**Lipid composition of cerebellum versus cerebral cortex in 16-week-old C57BL/6NCrl mice**

Cerebellum and cerebral cortex were dissected from saline-perfused male and female C57BL/6NCrl mice at 16 weeks of age. Lipids were extracted with methanol and methyl tert-butyl ether and profiled by reversed-phase liquid chromatography–mass spectrometry in negative ion mode. The cerebellum contains substantial white matter, and myelin has a lipid make-up distinct from grey matter.

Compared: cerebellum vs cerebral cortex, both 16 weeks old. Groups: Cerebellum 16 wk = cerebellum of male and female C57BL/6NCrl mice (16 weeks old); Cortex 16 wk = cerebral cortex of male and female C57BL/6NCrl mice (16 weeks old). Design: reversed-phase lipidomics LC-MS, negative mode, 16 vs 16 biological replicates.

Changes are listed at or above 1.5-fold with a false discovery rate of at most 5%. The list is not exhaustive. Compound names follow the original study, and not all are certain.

Of 345 compounds tested, 91 were higher and 70 lower in “Cerebellum 16 wk” than in “Cortex 16 wk”.

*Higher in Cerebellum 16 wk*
Molecule	Fold change
PS O-16:1_18:1 or PS P-16:0_18:1	52-fold
PI 16:0_20:0	42-fold
PI 18:0_20:2	30-fold
PE O-16:0_16:1	15-fold
PA 18:1_20:4	13-fold
PE O-35:3 or PE P-35:2	10-fold
PA 18:1_18:1	9.3-fold
PI 16:0_18:2	5.5-fold
PE 18:0_20:0	5.3-fold
PI 18:0_18:1	5-fold
PE 18:1_19:1	4.8-fold
PS 18:1_20:1	4.5-fold
PE O-18:0_22:1	4.3-fold
EPA	3.9-fold
PS 22:6_22:6	3.9-fold
PE O-22:2_22:4 or PE P-22:1_22:4	3.9-fold
PS 20:1_22:6	3.9-fold
PE O-37:3 or PE P-37:2	3.7-fold
PE O-39:1 or PE P-39:0	3.6-fold
PE O-18:0_22:0	3.6-fold
PE O-42:2 or PE P-42:1	3.5-fold
PE P-39:1 or PE O-39:2	3.4-fold
PE 24:0_18:1	3.3-fold
PE 18:1_24:1	3.3-fold
PA 16:0_20:4	3.3-fold
PI 17:0_22:6	3.3-fold
PE O-18:0_20:1	3.2-fold
PE O-38:1 or PE P-38:0	3.1-fold
PE O-37:2 or PE P-37:1	3.1-fold
PA 16:0_18:1	3.1-fold
PE O-40:1 or PE P-40:0	3.1-fold
PE 17:1_18:1	3-fold
PE 18:1_20:1	2.9-fold
PE O-40:3 or PE P-40:2	2.9-fold
PS 18:1_18:1	2.9-fold
PI 18:1_22:6	2.9-fold
PI 16:0_16:1	2.8-fold
PE O-40:2 or PE P-40:1	2.8-fold
PA 18:0_18:1	2.8-fold
PE P-36:2 or PE O-36:3	2.8-fold
PS 18:0_20:1	2.7-fold
PE O-36:2 or PE P-36:1	2.7-fold
PI 14:0_16:0	2.6-fold
PE 18:1_22:1	2.6-fold
PE O-36:3 or PE P-36:2	2.5-fold
PE O-42:3 or PE P-42:2	2.5-fold
PE P-36:1 or PE O-36:2	2.5-fold
PE O-38:2 or PE P-38:1	2.5-fold
Cholesterol sulfate	2.5-fold
PC O-36:2	2.4-fold
PE O-38:3 or PE P-38:2	2.4-fold
PE O-18:0_18:1	2.4-fold
PE O-33:2 or PE P-33:1	2.3-fold
PC 38:2	2.3-fold
PE O-40:4 or PE P-40:3	2.2-fold
PA 18:0_20:4	2.2-fold
GlcCer 38:1;O2	2.2-fold
SM 37:1;O2	2.2-fold
PE 18:0_20:1	2.2-fold
PI 18:0_18:2	2.2-fold
PE 20:1_20:2 or PE 18:1_22:2	2.1-fold
GlcCer 18:1;O2/22:0	2.1-fold
SM 42:2;O2	2.1-fold
SM 41:2	2.1-fold
PI 18:0_22:6	2.1-fold
GlcCer 18:1;O2/24:1	2-fold
PS 18:1_24:1	2-fold
PG 18:1_18:1	2-fold
PE 18:1_18:1	1.9-fold
PS 17:0_18:1	1.9-fold
PE 18:0_22:1	1.9-fold
PI 20:1_20:4	1.9-fold
PG 18:0_18:1	1.9-fold
PS 18:0_18:1	1.8-fold
PI 20:3_20:4	1.8-fold
PE O-32:2 or PE P-32:1	1.8-fold
PE P-34:1 or PE O-34:2	1.7-fold
FA 24:6	1.7-fold
PG 16:0_18:1	1.7-fold
PC 38:3	1.7-fold
PE O-18:0_20:0	1.6-fold
PS 22:0_18:1	1.6-fold
PG 17:0_18:1	1.6-fold
PS 22:5_22:6	1.6-fold
PG 18:1_18:2	1.6-fold
SM 38:1;O2	1.6-fold
PI 20:4_22:6	1.5-fold
OxPE 18:1_20:3+1O	1.5-fold
PE O-41:2 or PE P-41:1	1.5-fold
SM 42:3;O2	1.5-fold
SM 40:1;O2	1.5-fold

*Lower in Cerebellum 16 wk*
Metabolite	Fold change
PE 18:0_24:5	67-fold
Cer 34:2;O2	17-fold
PC O-38:5	14-fold
PC O-38:4	13-fold
PE O-38:8 or PE P-38:7	9.7-fold
FA 36:4	9.2-fold
FA 22:3	8.7-fold
SM 36:2;O2	6.7-fold
PC O-36:4	6.4-fold
PS 18:0_22:5	5.9-fold
PS O-16:1_22:6 or PS P-16:0_22:6	5.4-fold
PE 18:0_24:4	5.2-fold
PI 36:3	5-fold
PE O-16:0_22:4	4.3-fold
PI O-16:0_20:4	4-fold
PE O-18:0_22:4	3.9-fold
PE O-38:5 or PE P-38:4	3.9-fold
PE O-36:6 or PE P-36:5	3.4-fold
PE 16:0_22:4	3.2-fold
PG 20:4_22:6	3.1-fold
FA 24:4	3-fold
PE 18:0_22:5	3-fold
PE 18:0_22:4	2.9-fold
FA 20:3	2.9-fold
PE O-40:5 or PE P-40:4	2.9-fold
PE O-36:4 or PE P-36:3	2.9-fold
PE O-36:5 or PE P-36:4	2.8-fold
PG 16:0_20:4	2.8-fold
Cer 32:1;O2	2.6-fold
FA 22:4	2.5-fold
PE O-32:1 or PE P-32:0	2.4-fold
PG 22:4_22:6	2.4-fold
PS 15:1_18:1	2.3-fold
PE 38:4	2.3-fold
PC O-34:1	2.2-fold
PS O-16:0_22:6	2.2-fold
LPE 22:4	2.2-fold
PI 20:4_20:4	2.2-fold
PE 14:0_22:6	2.1-fold
PE O-40:9 or PE P-40:8	2.1-fold
PE O-42:6 or PE P-42:5	2-fold
Cer 36:1;O2	2-fold
PC O-36:5	2-fold
PC 40:4	2-fold
PI O-18:0_20:4	1.9-fold
FA 23:0	1.9-fold
PE O-40:8 or PE P-40:7	1.9-fold
PS 16:0_20:4	1.9-fold
LPS 22:6	1.9-fold
FA 18:5	1.9-fold
PE O-42:5 or PE P-42:4	1.8-fold
PE O-38:4 or PE P-38:3	1.8-fold
PG 22:5_22:6	1.7-fold
PE 18:0_20:4	1.7-fold
PS 41:6	1.7-fold
PC 36:4	1.7-fold
PE O-39:5 or PE P-39:4	1.7-fold
PE O-37:5 or PE P-37:4	1.7-fold
Cer 34:1;O2	1.7-fold
LPE 20:4	1.7-fold
FA 21:0	1.6-fold
FA 24:0	1.6-fold
PE O-16:0_20:4	1.6-fold
PI O-18:1_20:4 or PI P-18:0_20:4	1.6-fold
PC 38:4	1.6-fold
PE O-38:6 or PE P-38:5	1.6-fold
Behenic acid	1.5-fold
PI 16:0_20:4	1.5-fold
PS O-18:1_22:6 or PS P-18:0_22:6	1.5-fold
PS 40:7	1.5-fold

Species with adrenic (22:4) and docosapentaenoic (22:5) acyl chains are mostly lower in cerebellum than in cortex, including PE 18:0_22:4, PE 16:0_22:4, PS 18:0_22:5 and LPE 22:4. Cerebellum is instead richer in phospholipids with saturated, monounsaturated and very-long chains such as PE 24:0_18:1, PE 18:1_24:1 and PE O-16:0_16:1, which fits its larger white-matter share. Brainstem regions share much of this cerebellar pattern.